Neurospora crassa ypt-1 (GTP-binding protein ypt1) [P33723]

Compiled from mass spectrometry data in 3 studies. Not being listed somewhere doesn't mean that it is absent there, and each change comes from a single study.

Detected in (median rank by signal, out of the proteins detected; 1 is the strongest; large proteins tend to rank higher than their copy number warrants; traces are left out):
• cultured cells	#470 of 3200 (2 studies, 360 to 580)
• mycelium	#650 of 3600 (1 study)
• conidia	#800 of 3600 (1 study)